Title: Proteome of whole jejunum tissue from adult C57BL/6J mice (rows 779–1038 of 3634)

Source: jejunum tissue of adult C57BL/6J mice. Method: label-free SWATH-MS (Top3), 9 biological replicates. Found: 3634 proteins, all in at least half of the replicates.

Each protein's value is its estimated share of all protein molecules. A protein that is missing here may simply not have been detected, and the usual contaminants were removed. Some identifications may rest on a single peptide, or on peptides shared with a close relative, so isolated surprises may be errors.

Ndufs2 (NADH dehydrogenase [ubiquinone] iron-sulfur protein 2, mitochondrial) [290 ppm]
Ptgr1 (Prostaglandin reductase 1) [290 ppm]
Hexb (Beta-hexosaminidase subunit beta) [290 ppm]
Mtap (S-methyl-5'-thioadenosine phosphorylase) [290 ppm]
Ehhadh (Peroxisomal bifunctional enzyme) [290 ppm]
Ranbp1 (Ran-specific GTPase-activating protein) [290 ppm]
Pacsin2 (Protein kinase C and casein kinase substrate in neurons protein 2) [290 ppm]
Gfus (GDP-L-fucose synthase) [280 ppm]
Sfn (14-3-3 protein sigma) [280 ppm]
Skp1 (S-phase kinase-associated protein 1) [280 ppm]
Hsd17b11 (Estradiol 17-beta-dehydrogenase 11) [280 ppm]
Cnpy2 (Protein canopy homolog 2) [280 ppm]
Timm13 (Mitochondrial import inner membrane translocase subunit Tim13) [280 ppm]
Lpcat3 (Lysophospholipid acyltransferase 5) [280 ppm]
Pc (Pyruvate carboxylase, mitochondrial) [280 ppm]
Snrpe (Small nuclear ribonucleoprotein E) [280 ppm]
Adk (Adenosine kinase) [280 ppm]
Slc6a19 (Sodium-dependent neutral amino acid transporter B(0)AT1) [280 ppm]
Rps27a (Ubiquitin-ribosomal protein eS31 fusion protein) [280 ppm]
Atp6v1a (V-type proton ATPase catalytic subunit A) [280 ppm]
Aldh16a1 (Aldehyde dehydrogenase family 16 member A1) [280 ppm]
Sh3bgrl (Adapter Sh3bgrl) [280 ppm]
Coa7 (Cytochrome c oxidase assembly factor 7) [280 ppm]
Pcna (Proliferating cell nuclear antigen) [280 ppm]
Slc51b (Organic solute transporter subunit beta) [280 ppm]
Slc25a15 (Mitochondrial ornithine transporter 1) [280 ppm]
Nt5c (5'(3')-deoxyribonucleotidase, cytosolic type) [280 ppm]
Adh5 (Alcohol dehydrogenase class-3) [280 ppm]
Pygb (Glycogen phosphorylase, brain form) [280 ppm]
Ruvbl2 (RuvB-like 2) [280 ppm]
Gart (Trifunctional purine biosynthetic protein adenosine-3) [280 ppm]
Hp1bp3 (Heterochromatin protein 1-binding protein 3) [280 ppm]
Myo7b (Unconventional myosin-VIIb) [270 ppm]
Pgrmc1 (Membrane-associated progesterone receptor component 1) [270 ppm]
Ctsd (Cathepsin D) [270 ppm]
Psmb7 (Proteasome subunit beta type-7) [270 ppm]
Add3 (Gamma-adducin) [270 ppm]
Etf1 (Eukaryotic peptide chain release factor subunit 1) [270 ppm]
Ndufb11 (NADH dehydrogenase [ubiquinone] 1 beta subcomplex subunit 11, mitochondrial) [270 ppm]
Ddx39b (Spliceosome RNA helicase Ddx39b) [270 ppm]
Psmd13 (26S proteasome non-ATPase regulatory subunit 13) [270 ppm]
G6pdx (Glucose-6-phosphate 1-dehydrogenase X) [270 ppm]
Eif3l (Eukaryotic translation initiation factor 3 subunit L) [270 ppm]
Septin7 (Septin-7) [270 ppm]
Rtn4 (Reticulon-4) [270 ppm]
Gpd1l (Glycerol-3-phosphate dehydrogenase 1-like protein) [270 ppm]
Tmod3 (Tropomodulin-3) [270 ppm]
Bzw2 (eIF5-mimic protein 1) [270 ppm]
Pmm2 (Phosphomannomutase 2) [270 ppm]
Aldh1l1 (Cytosolic 10-formyltetrahydrofolate dehydrogenase) [270 ppm]
Dhrs4 (Dehydrogenase/reductase SDR family member 4) [270 ppm]
Erp29 (Endoplasmic reticulum resident protein 29) [270 ppm]
Ap2b1 (AP-2 complex subunit beta) [270 ppm]
Cbx3 (Chromobox protein homolog 3) [270 ppm]
Ahsa1 (Activator of 90 kDa heat shock protein ATPase homolog 1) [270 ppm]
Hspa2 (Heat shock-related 70 kDa protein 2) [270 ppm]
Gsta4 (Glutathione S-transferase A4) [270 ppm]
Ssb (Lupus La protein homolog) [270 ppm]
Mgst3 (Glutathione S-transferase 3, mitochondrial) [270 ppm]
Slc25a10 (Mitochondrial dicarboxylate carrier) [270 ppm]
Fscn1 (Fascin) [270 ppm]
Snrnp200 (U5 small nuclear ribonucleoprotein 200 kDa helicase) [270 ppm]
Hsd17b12 (Very-long-chain 3-oxoacyl-CoA reductase) [270 ppm]
Pgp (Glycerol-3-phosphate phosphatase) [270 ppm]
Myo1c (Unconventional myosin-Ic) [270 ppm]
Tpd52 (Tumor protein D52) [270 ppm]
Mybbp1a (Myb-binding protein 1A) [260 ppm]
G3bp1 (Ras GTPase-activating protein-binding protein 1) [260 ppm]
Ndufa8 (NADH dehydrogenase [ubiquinone] 1 alpha subcomplex subunit 8) [260 ppm]
Nop58 (Nucleolar protein 58) [260 ppm]
Samm50 (Sorting and assembly machinery component 50 homolog) [260 ppm]
Epb41l3 (Band 4.1-like protein 3) [260 ppm]
Pcbd1 (Pterin-4-alpha-carbinolamine dehydratase) [260 ppm]
Npc2 (NPC intracellular cholesterol transporter 2) [260 ppm]
Mrpl12 (Large ribosomal subunit protein bL12m) [260 ppm]
Ddx46 (Probable ATP-dependent RNA helicase DDX46) [260 ppm]
Eif3f (Eukaryotic translation initiation factor 3 subunit F) [260 ppm]
Api5 (Apoptosis inhibitor 5) [260 ppm]
Pgm2 (Phosphopentomutase) [260 ppm]
Tomm70 (Mitochondrial import receptor subunit TOM70) [260 ppm]
Akr7a2 (Aflatoxin B1 aldehyde reductase member 2) [260 ppm]
Hprt1 (Hypoxanthine-guanine phosphoribosyltransferase) [260 ppm]
Aoc3 (Amine oxidase [copper-containing] 3) [260 ppm]
Ppid (Peptidyl-prolyl cis-trans isomerase D) [260 ppm]
Dlat (Dihydrolipoyllysine-residue acetyltransferase component of pyruvate dehydrogenase complex, mitochondrial) [260 ppm]
Hdhd3 (Haloacid dehalogenase-like hydrolase domain-containing protein 3) [260 ppm]
Eif4g1 (Eukaryotic translation initiation factor 4 gamma 1) [260 ppm]
Aprt (Adenine phosphoribosyltransferase) [260 ppm]
Got1 (Aspartate aminotransferase, cytoplasmic) [260 ppm]
Snx2 (Sorting nexin-2) [260 ppm]
Prpf19 (Pre-mRNA-processing factor 19) [260 ppm]
Sorbs2 (Sorbin and SH3 domain-containing protein 2) [260 ppm]
Vps35 (Vacuolar protein sorting-associated protein 35) [260 ppm]
Gsdmd (Gasdermin-D) [260 ppm]
Dhrs11 (Dehydrogenase/reductase SDR family member 11) [260 ppm]
Aifm1 (Apoptosis-inducing factor 1, mitochondrial) [260 ppm]
Gdi1 (Rab GDP dissociation inhibitor alpha) [260 ppm]
Caprin1 (Caprin-1) [260 ppm]
Rac1 (Ras-related C3 botulinum toxin substrate 1) [260 ppm]
Slc25a20 (Mitochondrial carnitine/acylcarnitine carrier protein) [260 ppm]
Ces2c (Acylcarnitine hydrolase) [260 ppm]
Ptma (Prothymosin alpha) [260 ppm]
Cpt1a (Carnitine O-palmitoyltransferase 1, liver isoform) [250 ppm]
Mpp1 (55 kDa erythrocyte membrane protein) [250 ppm]
Acot7 (Cytosolic acyl coenzyme A thioester hydrolase) [250 ppm]
Golm1 (Golgi membrane protein 1) [250 ppm]
Copg1 (Coatomer subunit gamma-1) [250 ppm]
Dazap1 (DAZ-associated protein 1) [250 ppm]
Xrn2 (5'-3' exoribonuclease 2) [250 ppm]
Nid2 (Nidogen-2) [250 ppm]
Lmod1 (Leiomodin-1) [250 ppm]
Mcu (Calcium uniporter protein, mitochondrial) [250 ppm]
Cldn7 (Claudin-7) [250 ppm]
Tpd52l2 (Tumor protein D54) [250 ppm]
Apeh (Acylamino-acid-releasing enzyme) [250 ppm]
Sars1 (Serine--tRNA ligase, cytoplasmic) [250 ppm]
Ethe1 (Persulfide dioxygenase ETHE1, mitochondrial) [250 ppm]
Gps1 (COP9 signalosome complex subunit 1) [250 ppm]
Abcf1 (ATP-binding cassette sub-family F member 1) [250 ppm]
Psmd2 (26S proteasome non-ATPase regulatory subunit 2) [250 ppm]
Pura (Transcriptional activator protein Pur-alpha) [250 ppm]
Mlec (Malectin) [250 ppm]
Col18a1 (Collagen alpha-1(XVIII) chain) [250 ppm]
Hnrnpa0 (Heterogeneous nuclear ribonucleoprotein A0) [250 ppm]
Ttr (Transthyretin) [250 ppm]
Tm9sf4 (Transmembrane 9 superfamily member 4) [250 ppm]
Rpl29 (Large ribosomal subunit protein eL29) [250 ppm]
Atp6v1b2 (V-type proton ATPase subunit B, brain isoform) [250 ppm]
Epb41l2 (Band 4.1-like protein 2) [250 ppm]
Snrpd1 (Small nuclear ribonucleoprotein Sm D1) [250 ppm]
Sult1d1 (Sulfotransferase 1 family member D1) [250 ppm]
Trap1 (Heat shock protein 75 kDa, mitochondrial) [250 ppm]
Cdhr2 (Cadherin-related family member 2) [250 ppm]
Ap2a2 (AP-2 complex subunit alpha-2) [250 ppm]
Sfxn1 (Sideroflexin-1) [250 ppm]
Ndufs4 (NADH dehydrogenase [ubiquinone] iron-sulfur protein 4, mitochondrial) [250 ppm]
Kctd12 (BTB/POZ domain-containing protein KCTD12) [250 ppm]
Aldh1a7 (Aldehyde dehydrogenase, cytosolic 1) [250 ppm]
Anp32b (Acidic leucine-rich nuclear phosphoprotein 32 family member B) [250 ppm]
Txndc12 (Thioredoxin domain-containing protein 12) [250 ppm]
Cope (Coatomer subunit epsilon) [240 ppm]
Mydgf (Myeloid-derived growth factor) [240 ppm]
Hnrnph1 (Heterogeneous nuclear ribonucleoprotein H) [240 ppm]
Usp5 (Ubiquitin carboxyl-terminal hydrolase 5) [240 ppm]
Etfdh (Electron transfer flavoprotein-ubiquinone oxidoreductase, mitochondrial) [240 ppm]
Slc25a1 (Tricarboxylate transport protein, mitochondrial) [240 ppm]
Uggt1 (UDP-glucose:glycoprotein glucosyltransferase 1) [240 ppm]
Rpl39 (Large ribosomal subunit protein eL39) [240 ppm]
Upf1 (Regulator of nonsense transcripts 1) [240 ppm]
Sar1b (Small COPII coat GTPase SAR1B) [240 ppm]
Pipox (Peroxisomal sarcosine oxidase) [240 ppm]
Stt3b (Dolichyl-diphosphooligosaccharide--protein glycosyltransferase subunit STT3B) [240 ppm]
Rbm14 (RNA-binding protein 14) [240 ppm]
Impdh2 (Inosine-5'-monophosphate dehydrogenase 2) [240 ppm]
Glod5 (Glyoxalase domain-containing protein 5) [240 ppm]
Cmas (N-acylneuraminate cytidylyltransferase) [240 ppm]
Sec11a (Signal peptidase complex catalytic subunit SEC11A) [240 ppm]
Vps25 (Vacuolar protein-sorting-associated protein 25) [240 ppm]
Letm1 (Mitochondrial proton/calcium exchanger protein) [240 ppm]
Rpl37a (Large ribosomal subunit protein eL43) [240 ppm]
Mapk1 (Mitogen-activated protein kinase 1) [240 ppm]
Top1 (DNA topoisomerase 1) [240 ppm]
Fgb (Fibrinogen beta chain) [240 ppm]
Snx9 (Sorting nexin-9) [240 ppm]
Ctsz (Cathepsin Z) [240 ppm]
Fkbp8 (Peptidyl-prolyl cis-trans isomerase FKBP8) [240 ppm]
Anp32a (Acidic leucine-rich nuclear phosphoprotein 32 family member A) [240 ppm]
Lgals3bp (Galectin-3-binding protein) [240 ppm]
Arf4 (ADP-ribosylation factor 4) [240 ppm]
Eftud2 (116 kDa U5 small nuclear ribonucleoprotein component) [240 ppm]
Mpst (3-mercaptopyruvate sulfurtransferase) [240 ppm]
M6pr (Cation-dependent mannose-6-phosphate receptor) [240 ppm]
Rab10 (Ras-related protein Rab-10) [240 ppm]
Manf (Mesencephalic astrocyte-derived neurotrophic factor) [240 ppm]
Ces2a (Pyrethroid hydrolase Ces2a) [240 ppm]
Grhpr (Glyoxylate reductase/hydroxypyruvate reductase) [240 ppm]
Farsb (Phenylalanine--tRNA ligase beta subunit) [240 ppm]
Dhrs7b (Dehydrogenase/reductase SDR family member 7B) [240 ppm]
Iap (Intestinal-type alkaline phosphatase) [240 ppm]
Eif3e (Eukaryotic translation initiation factor 3 subunit E) [240 ppm]
Ap1b1 (AP-1 complex subunit beta-1) [240 ppm]
Uap1l1 (UDP-N-acetylhexosamine pyrophosphorylase-like protein 1) [240 ppm]
Coro2a (Coronin-2A) [230 ppm]
Gale (UDP-glucose 4-epimerase) [230 ppm]
Chchd3 (MICOS complex subunit Mic19) [230 ppm]
Lsm3 (U6 snRNA-associated Sm-like protein LSm3) [230 ppm]
Nop56 (Nucleolar protein 56) [230 ppm]
Dsg2 (Desmoglein-2) [230 ppm]
Nutf2 (Nuclear transport factor 2) [230 ppm]
Cdipt (CDP-diacylglycerol--inositol 3-phosphatidyltransferase) [230 ppm]
Lama4 (Laminin subunit alpha-4) [230 ppm]
Dnaja2 (DnaJ homolog subfamily A member 2) [230 ppm]
Ecpas (Proteasome adapter and scaffold protein ECM29) [230 ppm]
Aldh3a2 (Aldehyde dehydrogenase family 3 member A2) [230 ppm]
Casp7 (Caspase-7) [230 ppm]
Eps8l2 (Epidermal growth factor receptor kinase substrate 8-like protein 2) [230 ppm]
Ap2m1 (AP-2 complex subunit mu) [230 ppm]
Gss (Glutathione synthetase) [230 ppm]
Hspa4l (Heat shock 70 kDa protein 4L) [230 ppm]
Pdlim5 (PDZ and LIM domain protein 5) [230 ppm]
Eif5 (Eukaryotic translation initiation factor 5) [230 ppm]
Ola1 (Obg-like ATPase 1) [230 ppm]
Dync1i2 (Cytoplasmic dynein 1 intermediate chain 2) [230 ppm]
Asah1 (Acid ceramidase) [230 ppm]
Ndufs7 (NADH dehydrogenase [ubiquinone] iron-sulfur protein 7, mitochondrial) [230 ppm]
Cse1l (Exportin-2) [230 ppm]
Atox1 (Copper transport protein ATOX1) [230 ppm]
Xdh (Xanthine dehydrogenase/oxidase) [230 ppm]
Espn (Espin) [230 ppm]
Ndufa6 (NADH dehydrogenase [ubiquinone] 1 alpha subcomplex subunit 6) [230 ppm]
Iqgap2 (Ras GTPase-activating-like protein IQGAP2) [230 ppm]
Cdc42 (Cell division control protein 42 homolog) [230 ppm]
Mcm5 (DNA replication licensing factor MCM5) [230 ppm]
Atp5mk (ATP synthase F(0) complex subunit k, mitochondrial) [230 ppm]
Copz1 (Coatomer subunit zeta-1) [230 ppm]
Erlin2 (Erlin-2) [230 ppm]
Reep6 (Receptor expression-enhancing protein 6) [230 ppm]
Psmc1 (26S proteasome regulatory subunit 4) [230 ppm]
Aimp1 (Aminoacyl tRNA synthase complex-interacting multifunctional protein 1) [230 ppm]
Lama5 (Laminin subunit alpha-5) [230 ppm]
Psmd5 (26S proteasome non-ATPase regulatory subunit 5) [230 ppm]
Abce1 (ATP-binding cassette sub-family E member 1) [230 ppm]
Vwa5a (von Willebrand factor A domain-containing protein 5A) [230 ppm]
Srp68 (Signal recognition particle subunit SRP68) [230 ppm]
Ech1 (Delta(3,5)-Delta(2,4)-dienoyl-CoA isomerase, mitochondrial) [220 ppm]
Purb (Transcriptional regulator protein Pur-beta) [220 ppm]
Ide (Insulin-degrading enzyme) [220 ppm]
Sf3b3 (Splicing factor 3B subunit 3) [220 ppm]
Ube2m (NEDD8-conjugating enzyme Ubc12) [220 ppm]
Prpf8 (Pre-mRNA-processing-splicing factor 8) [220 ppm]
Tes (Testin) [220 ppm]
Pycr3 (Pyrroline-5-carboxylate reductase 3) [220 ppm]
Acp6 (Lysophosphatidic acid phosphatase type 6) [220 ppm]
Myg1 (MYG1 exonuclease) [220 ppm]
Rnps1 (RNA-binding protein with serine-rich domain 1) [220 ppm]
Septin5 (Septin-5) [220 ppm]
Ifi30 (Gamma-interferon-inducible lysosomal thiol reductase) [220 ppm]
Map4 (Microtubule-associated protein 4) [220 ppm]
Tgfb1i1 (Transforming growth factor beta-1-induced transcript 1 protein) [220 ppm]
Sh3bgrl3 (SH3 domain-binding glutamic acid-rich-like protein 3) [220 ppm]
Snrnp70 (U1 small nuclear ribonucleoprotein 70 kDa) [220 ppm]
Blmh (Bleomycin hydrolase) [220 ppm]
Sf3a1 (Splicing factor 3A subunit 1) [220 ppm]
RTRAF (RNA transcription, translation and transport factor protein) [220 ppm]
Ndufb5 (NADH dehydrogenase [ubiquinone] 1 beta subcomplex subunit 5, mitochondrial) [220 ppm]
Kif5b (Kinesin-1 heavy chain) [220 ppm]
Rap1b (Ras-related protein Rap-1b) [220 ppm]
Eif2s3x (Eukaryotic translation initiation factor 2 subunit 3, X-linked) [220 ppm]
Ap1m2 (AP-1 complex subunit mu-2) [220 ppm]
Raver1 (Ribonucleoprotein PTB-binding 1) [220 ppm]
Anxa1 (Annexin A1) [220 ppm]
Lgals9 (Galectin-9) [220 ppm]
FAM120A (Constitutive coactivator of PPAR-gamma-like protein 1) [220 ppm]
Atp2b1 (Plasma membrane calcium-transporting ATPase 1) [220 ppm]
Itga5 (Integrin alpha-5) [220 ppm]
Rab2a (Ras-related protein Rab-2A) [220 ppm]
Synpo2 (Synaptopodin-2) [220 ppm]
Glod4 (Glyoxalase domain-containing protein 4) [220 ppm]
Npepps (Puromycin-sensitive aminopeptidase) [220 ppm]
As3mt (Arsenite methyltransferase) [220 ppm]